## Ubiquitination sites in Arabidopsis seedlings of a vector control line after dexamethasone versus mock treatment

Ten-day-old Arabidopsis seedlings carrying only the empty inducible construct (35S:VP16-GR, with no transcription factor fused) were treated for 6 h with 10 µM dexamethasone or with DMSO as a mock. Ubiquitinated peptides were captured with an antibody against the diglycine remnant that trypsin leaves on modified lysines. This comparison shows how dexamethasone and activation of the bare VP16-GR module act on the ubiquitinome on their own, as a baseline for the VND7-inducible line.

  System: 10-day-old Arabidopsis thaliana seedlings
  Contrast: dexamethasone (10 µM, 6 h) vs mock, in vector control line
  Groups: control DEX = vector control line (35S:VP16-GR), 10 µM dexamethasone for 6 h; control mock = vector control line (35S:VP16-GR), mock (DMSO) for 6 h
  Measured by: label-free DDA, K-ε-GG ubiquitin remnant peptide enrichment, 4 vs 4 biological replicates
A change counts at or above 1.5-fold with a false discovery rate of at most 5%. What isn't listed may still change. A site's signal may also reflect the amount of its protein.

Of 5630 ubiquitination (K-ε-GG) sites tested, none was higher and 1 lower in “control DEX” than in “control mock”.

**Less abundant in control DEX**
{"Symbol": "At2g32240", "Site": "K145", "Accession": "AT2G32240", "Description": "FUNCTIONS IN: molecular_function unknown", "Factor": "17x", "Same direction in": "2/2", "q": 0.04}

Dexamethasone barely affects ubiquitination in this control line, with a single lysine site in a protein of unknown function passing the threshold. Changes seen in the VND7-inducible line are therefore unlikely to come from the drug itself.